Homo sapiens ABCD3, ATP-binding cassette sub-family D member 3 [P28288] (entries 1 to 242 of 971)

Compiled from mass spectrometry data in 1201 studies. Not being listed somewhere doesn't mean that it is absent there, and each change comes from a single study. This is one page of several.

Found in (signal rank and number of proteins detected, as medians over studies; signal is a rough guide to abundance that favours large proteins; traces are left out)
- NCI-H660 cells	no. 140 of 9500 (1 study)
- PEO1 cells	no. 150 of 6300 (1 study)
- RERF-LC-KJ cells	no. 140 of 3300 (1 study)
- NUGC-4 cells	no. 150 of 2300 (1 study)
- intestinal epithelial cell monolayers	no. 260 of 5500 (1 study)
- Huh7 cells (Homo sapiens with MERS coronavirus)	no. 310 of 6900 (1 study)
- liver spheroids	no. 230 of 3700 (2 studies, 160 to 300)
- OV231 cells	no. 330 of 7200 (1 study)
- SK-MEL-147 cells	no. 370 of 8000 (1 study)
- BLM cells	no. 370 of 7700 (1 study)
- differentiated neural progenitor cells	no. 360 of 5900 (1 study)
- proximal tubular epithelial cells	no. 390 of 6400 (1 study)
- JJN-3 cells	no. 460 of 8400 (1 study)
- nasal epithelium ALI culture (Homo sapiens with Severe acute respiratory syndrome coronavirus 2)	no. 350 of 4300 (1 study)
- nasal epithelium ALI culture	no. 360 of 4300 (1 study)
- enteroids	no. 470 of 6300 (1 study)
- urothelial tumoroids	no. 360 of 3800 (1 study)
- hepatocytes	no. 360 of 3500 (7 studies, 270 to 630)
- SCC-25 cells	no. 350 of 3300 (1 study)
- intestinal organoid monolayers (Homo sapiens with microbial community)	no. 490 of 6300 (1 study)
- Huh7 cells	no. 560 of 7000 (12 studies, middle half 330 to 1300)
- cervical squamous cell carcinoma cells	no. 540 of 6300 (1 study)
- GAMG cells	no. 550 of 6600 (1 study)
- HFFF2 cells (Homo sapiens with Human betaherpesvirus 5)	no. 560 of 6800 (1 study)
- urothelial tumor cells	no. 430 of 3700 (1 study)
- hepatocyte spheroids	no. 400 of 3200 (3 studies, 280 to 480)
- Huh7 cells (Homo sapiens with SARS coronavirus)	no. 570 of 6500 (1 study)
- iPSC-derived endothelial cells	no. 590 of 6700 (1 study)
- LS180 cells	no. 760 of 11000 (1 study)
- 293T cells (Homo sapiens with Severe acute respiratory syndrome coronavirus 2)	no. 640 of 7600 (1 study)
- Hep3B2.1-7 cells	no. 600 of 6600 (1 study)
- Calu-3 cells (Homo sapiens with Severe acute respiratory syndrome coronavirus 2)	no. 650 of 7400 (4 studies, 550 to 1200)
- SU.86.86 cells	no. 720 of 7900 (1 study)
- valve interstitial cells	no. 700 of 7600 (1 study)
- KYSE-270 cells	no. 740 of 8300 (1 study)
- MKN45 cells	no. 410 of 2400 (1 study)
- HepAD38 cells	no. 550 of 4400 (1 study)
- N/TERT-1 keratinocytes	no. 700 of 6900 (1 study)
- organotypic epidermis	no. 690 of 6700 (1 study)
- diffuse intrinsic pontine glioma cells	no. 440 of 2600 (1 study)
- cortical organoids	no. 600 of 4900 (4 studies, 510 to 2700)
- TT cells	no. 780 of 8100 (1 study)
- retinal pigment epithelium	no. 730 of 7100 (1 study)
- kidney tubulointerstitium	no. 730 of 6800 (1 study)
- prostate cancer cells	no. 820 of 8400 (2 studies, 450 to 1200)
- MDA-MB-231-LM2 cells	no. 670 of 5600 (1 study)
- liver	no. 620 of 4700 (21 studies, middle half 460 to 810)
- jejunal enterocytes	no. 710 of 6200 (1 study)
- ABC-1 cells	no. 530 of 3300 (1 study)
- HSMM-C3 cells	no. 610 of 4100 (1 study)
- pericytes	no. 790 of 6500 (1 study)
- Caco-2 cells (Homo sapiens with Severe acute respiratory syndrome coronavirus 2)	no. 720 of 5200 (3 studies, 610 to 1400)
- kidney cortex	no. 680 of 4600 (2 studies, 460 to 900)
- Calu-3 cells	no. 860 of 7400 (2 studies, 500 to 1200)
- A549 cells (Homo sapiens with Human adenovirus C serotype 5)	no. 750 of 5600 (1 study)
- SNU-423 cells	no. 820 of 6600 (1 study)
- Hs 578T cells	no. 760 of 5800 (1 study)
- OV81.2 cells	no. 870 of 7200 (1 study)
- bile duct	no. 700 of 4600 (1 study)
- colon goblet cells	no. 850 of 6800 (1 study)
- MDA-MB-468 cells	no. 780 of 5600 (5 studies, 420 to 1000)
- glioblastoma stem cells	no. 560 of 2900 (2 studies, 300 to 830)
- SNU-C5 cells (Homo sapiens with Escherichia coli)	no. 1000 of 9100 (1 study)
- HEK293T cells (Homo sapiens with Severe acute respiratory syndrome coronavirus 2)	no. 760 of 5200 (1 study)
- colorectal cancer organoids	no. 830 of 6200 (3 studies, 310 to 1300)
- jejunal enteroids	no. 870 of 6700 (1 study)
- Huh7 cells (Homo sapiens with Dengue virus)	no. 460 of 1800 (1 study)
- glioblastoma cells	no. 870 of 6400 (5 studies, 650 to 1500)
- OVCAR-3 cells	no. 1000 of 8700 (2 studies, 160 to 1900)
- primary hepatocytes	no. 770 of 4900 (3 studies, 670 to 950)
- D283 Med cells	no. 1100 of 9600 (1 study)
- GP2d cells	no. 870 of 6200 (1 study)
- iPSC-derived neuronal cells	no. 990 of 7600 (1 study)
- HepG2 cells	no. 860 of 5700 (20 studies, middle half 590 to 1500)
- iPSC-derived astrocytes	no. 940 of 6800 (4 studies, 600 to 1200)
- HBLAK cells	no. 560 of 2400 (1 study)
- 293T cells	no. 840 of 5400 (2 studies, 600 to 1100)
- low-grade serous ovarian cancer cells	no. 660 of 3400 (1 study)
- QBI-293 cells	no. 950 of 7000 (1 study)
- SaOS-2 cells	no. 840 of 5400 (2 studies, 590 to 1100)
- MEL202 R625G-DEG cells	no. 1000 of 7900 (1 study)
- SNU-C5 cells	no. 1000 of 8000 (1 study)
- astrocytes (Homo sapiens with Severe acute respiratory syndrome coronavirus 2)	no. 870 of 5600 (1 study)
- hepatic stellate cells	no. 930 of 6400 (1 study)
- SUIT-2.028 cells	no. 490 of 1700 (1 study)
- gastric cancer cell lines	no. 1000 of 7500 (1 study)
- kidney tubules	no. 840 of 5000 (1 study)
- HFFF2 cells	no. 980 of 6700 (1 study)
- RH36 cells	no. 790 of 4300 (1 study)
- fibroblasts (Homo sapiens with Murine respirovirus)	no. 1100 of 7300 (1 study)
- astrocytes (Homo sapiens with Human immunodeficiency virus 1 with Severe acute respiratory syndrome coronavirus 2)	no. 920 of 5600 (1 study)
- SCaBER cells	no. 910 of 5400 (1 study)
- MRC-5 cells (Homo sapiens with Simian adenovirus Y25 with Severe acute respiratory syndrome coronavirus 2)	no. 960 of 5900 (1 study)
- SK-MEL-239 cells	no. 850 of 4700 (1 study)
- Huh1 cells	no. 950 of 5900 (2 studies, 710 to 1200)
- HFE145 cells	no. 610 of 2400 (1 study)
- cultured breast cell line	no. 1100 of 6900 (1 study)
- HFF-1 cells (Homo sapiens with Human betaherpesvirus 5)	no. 900 of 5100 (1 study)
- pancreatic β-like cell spheroids	no. 620 of 2400 (1 study)
- iPSC-derived neural cells	no. 1200 of 8300 (1 study)
- ileum	no. 760 of 3500 (1 study)
- HEK293 Flp-In cells	no. 1200 of 8400 (1 study)
- HFFF-TERT fibroblasts (Homo sapiens with Human betaherpesvirus 5)	no. 1100 of 7000 (2 studies, 930 to 1200)
- Flp-In 293 cells	no. 1100 of 7700 (1 study)
- ovarian carcinoma	no. 870 of 4400 (1 study)
- colon organoids	no. 960 of 5400 (2 studies, 630 to 1300)
- metastatic pancreatic ductal adenocarcinoma tumor	no. 1100 of 7000 (1 study)
- pancreatic neuroendocrine neoplasm	no. 1100 of 7000 (1 study)
- induced hepatocytes	no. 1000 of 5900 (1 study)
- jejunal mucosa	no. 1100 of 6400 (1 study)
- NALM-6 cells	no. 1200 of 8100 (1 study)
- BPH1 cells	no. 530 of 1600 (1 study)
- iPSC-derived cardioids	no. 910 of 4600 (1 study)
- kidney tubular epithelial cells	no. 1300 of 9200 (1 study)
- astrocytes	no. 940 of 4800 (2 studies, 690 to 1200)
- KM12 cells	no. 1000 of 5500 (2 studies, 910 to 1100)
- Ishikawa cells	no. 990 of 5400 (2 studies, 980 to 1000)
- DAOY cells	no. 1000 of 5900 (2 studies, 810 to 1300)
- PSN1 cells	no. 1300 of 8900 (1 study)
- BT-20 cells	no. 1100 of 6000 (2 studies, 730 to 1400)
- iPSC-derived astrocytes (Homo sapiens with JC polyomavirus)	no. 1200 of 7600 (1 study)
- fibroblasts (Homo sapiens with Human betaherpesvirus 5)	no. 1100 of 6900 (1 study)
- A673 cells	no. 1100 of 5900 (2 studies, 620 to 1500)
- NCI-H929 cells	no. 1300 of 8500 (1 study)
- VM-Cub-1 cells	no. 680 of 2400 (1 study)
- Huh7 cells (Homo sapiens with Zika virus)	no. 590 of 1800 (1 study)
- SF188 cells	no. 740 of 2800 (1 study)
- OMM2.3 cells	no. 810 of 3300 (1 study)
- Tig120 fibroblasts	no. 830 of 3500 (1 study)
- A549 cells (Homo sapiens with Simian adenovirus Y25 with Severe acute respiratory syndrome coronavirus 2)	no. 1100 of 6400 (1 study)
- patient-derived tumoroids	no. 1200 of 6600 (1 study)
- NCI-H1975 cells	no. 1100 of 5500 (2 studies, 300 to 1800)
- LS1034 cells	no. 1300 of 7900 (1 study)
- esophagus	no. 980 of 4600 (4 studies, 340 to 1600)
- LGG275 astrocytoma cells	no. 1000 of 5300 (1 study)
- ovarian clear cell carcinoma cells	no. 1100 of 6100 (1 study)
- glioma stem cells	no. 1200 of 7000 (3 studies, 800 to 1500)
- SUP-T1 cells	no. 800 of 3100 (1 study)
- QH cells	no. 860 of 3500 (1 study)
- 22Rv1 cells	no. 1100 of 5600 (6 studies, 660 to 1300)
- Huh7 cells (Homo sapiens with Severe acute respiratory syndrome coronavirus 2)	no. 1100 of 5900 (2 studies, 230 to 2000)
- osteosarcoma cells	no. 1200 of 7100 (1 study)
- LM3 cells	no. 1100 of 5300 (1 study)
- HT-29 cells	no. 1200 of 7100 (6 studies, 210 to 1600)
- breast tumor	no. 940 of 4100 (7 studies, 280 to 2800)
- OE33 cells	no. 990 of 4600 (2 studies, 920 to 1100)
- KM12SM cells	no. 1200 of 6700 (1 study)
- LM2 cells	no. 1300 of 7400 (1 study)
- tumor	no. 1200 of 6200 (1 study)
- Huh7 cells (Homo sapiens with Poliovirus)	no. 630 of 1800 (1 study)
- ileal surface epithelium	no. 490 of 1100 (1 study)
- pancreatic tumor epithelium	no. 850 of 3200 (1 study)
- ventricular zone	no. 770 of 2600 (1 study)
- H1944 cells	no. 790 of 2700 (1 study)
- granulosa cells	no. 980 of 4000 (4 studies, 610 to 1400)
- pancreatic duct-like organoids	no. 1100 of 5200 (2 studies, 950 to 1300)
- T-REx-293 cells	no. 1300 of 7100 (2 studies)
- T-ALL cells	no. 1100 of 4800 (2 studies, 800 to 1300)
- ReN-derived astrocytes	no. 750 of 2300 (1 study)
- MOLT-4 cells	no. 1200 of 5600 (2 studies, 820 to 1500)
- oocytes	no. 680 of 1900 (1 study)
- H4 neuroglioma cells	no. 920 of 3500 (1 study)
- RT-112 cells	no. 800 of 2600 (1 study)
- KCNR cells	no. 1500 of 8700 (1 study)
- A549-hACE2 cells	no. 1300 of 6700 (1 study)
- NB1 cells	no. 1400 of 8300 (2 studies, 1100 to 1700)
- bone marrow mesenchymal stem cells	no. 1200 of 5500 (2 studies)
- LS174T cells	no. 1100 of 4700 (2 studies, 660 to 1500)
- metastatic tumor	no. 720 of 2100 (1 study)
- HPB-ALL cells	no. 900 of 3200 (1 study)
- A549-hACE2 cells (Homo sapiens with Severe acute respiratory syndrome coronavirus 2)	no. 1300 of 6700 (1 study)
- bone marrow stromal stem cells	no. 970 of 3700 (1 study)
- PNT1A cells	no. 1200 of 5300 (1 study)
- fibroblasts (Homo sapiens with human cytomegalovirus)	no. 1300 of 6600 (1 study)
- osteoblasts	no. 1400 of 7100 (1 study)
- pericytes (Homo sapiens with Human immunodeficiency virus 1 with Severe acute respiratory syndrome coronavirus 2)	no. 1300 of 6500 (1 study)
- BT-474 cells	no. 1400 of 7700 (2 studies, 850 to 2000)
- HEK293 cells	no. 1200 of 5900 (46 studies, middle half 980 to 1700)
- neural stem cells	no. 1500 of 8400 (2 studies, 1300 to 1700)
- SKOV3-IP1 cells	no. 1300 of 6300 (1 study)
- HEK293T cells	no. 1200 of 5400 (42 studies, middle half 1000 to 1500)
- pancreatic stellate cells	no. 1100 of 4200 (1 study)
- SK-BR-3 cells	no. 1100 of 4400 (2 studies, 450 to 1700)
- ML-2 cells	no. 1300 of 5800 (1 study)
- cultured cancer cells	no. 1500 of 8300 (1 study)
- terminal ileum	no. 650 of 1500 (1 study)
- HCT-15 cells	no. 1200 of 5400 (1 study)
- NCI-H1568 cells	no. 1400 of 7200 (1 study)
- Kasumi-1 cells	no. 1200 of 5200 (2 studies, 980 to 1400)
- RPE1 cells	no. 1200 of 5100 (2 studies, 1100 to 1200)
- glioblastoma tumor	no. 940 of 3100 (1 study)
- LNCaP AI cells	no. 1400 of 6700 (1 study)
- A549 cells (Homo sapiens with Influenza A virus)	no. 1400 of 7100 (4 studies, 800 to 2000)
- pancreatic islets	no. 1300 of 5800 (2 studies)
- BJ fibroblasts	no. 840 of 2500 (1 study)
- ERα-CALUX cells	no. 1200 of 4700 (1 study)
- H441 cells	no. 1500 of 7600 (3 studies, 1200 to 2000)
- NCI-H838 cells	no. 950 of 3100 (1 study)
- giant cell tumor of bone cells	no. 1400 of 7000 (1 study)
- P12-ICHIKAWA cells	no. 990 of 3300 (1 study)
- MRC-5 cells	no. 1200 of 4700 (2 studies, 970 to 1400)
- epidermis	no. 740 of 1900 (1 study)
- Jurkat cells	no. 1400 of 6200 (17 studies, middle half 1100 to 1700)
- Mast97 cells	no. 1600 of 8700 (1 study)
- ARPE-19 cells	no. 1400 of 6600 (2 studies, 1200 to 1600)
- intrahepatic cholangiocarcinoma cell lines	no. 890 of 2700 (1 study)
- PC-3 cells	no. 1300 of 5200 (9 studies, middle half 1100 to 1800)
- limbal epithelial stem cells	no. 1100 of 4100 (1 study)
- BT-549 cells	no. 1500 of 7000 (3 studies, 1300 to 1800)
- HPAF-II cells	no. 1100 of 3800 (2 studies, 1000 to 1100)
- pericytes (Homo sapiens with Severe acute respiratory syndrome coronavirus 2)	no. 1400 of 6500 (1 study)
- ACH-3P cells	no. 890 of 2600 (1 study)
- C3A cells	no. 1000 of 3400 (1 study)
- HAP1 cells	no. 1500 of 7100 (11 studies, middle half 1200 to 1800)
- MEG-01 cells	no. 1500 of 7300 (2 studies)
- fibroblasts	no. 1300 of 5700 (6 studies, 910 to 2500)
- GSC456 glioblastoma stem cells	no. 1500 of 7000 (1 study)
- 1BR3-hTERT cells	no. 1500 of 7400 (1 study)
- SH-SY5Y cells	no. 1500 of 7300 (14 studies, middle half 1300 to 1800)
- glioblastoma primary cells	no. 1000 of 3200 (1 study)
- OECM-1 cells	no. 1500 of 6700 (1 study)
- BEAS-2B cells	no. 1300 of 5100 (2 studies, 1000 to 1500)
- LNCaP cells	no. 1400 of 6000 (7 studies, 450 to 1800)
- COR-L24 cells	no. 1700 of 8500 (1 study)
- embryoid bodies	no. 1500 of 7200 (1 study)
- PEER cells	no. 1000 of 3400 (1 study)
- A549 cells	no. 1400 of 6300 (25 studies, middle half 1200 to 1800)
- cancer-associated fibroblasts	no. 1500 of 6700 (2 studies, 1400 to 1500)
- small airway	no. 930 of 2600 (1 study)
- honeycomb cyst airway	no. 1100 of 3500 (1 study)
- JHOC-5 cells	no. 1500 of 6900 (2 studies)
- cholangiocytes	no. 1600 of 7500 (1 study)
- kidney	no. 1100 of 3600 (6 studies, 780 to 1500)
- HSC-6 cells	no. 1000 of 3200 (1 study)
- MAST109 cells	no. 1700 of 8700 (1 study)
- dermal microvascular endothelial cells	no. 1500 of 6700 (2 studies, 1400 to 1600)
- H4 cells	no. 1300 of 5100 (1 study)
- CCRF-CEM cells	no. 1100 of 3600 (1 study)
- HCT116 cells	no. 1400 of 5400 (32 studies, middle half 1100 to 1800)
- KM12C cells	no. 1500 of 6800 (1 study)
- skin tumor	no. 1500 of 6500 (1 study)
- IGROV1 cells	no. 1400 of 5200 (1 study)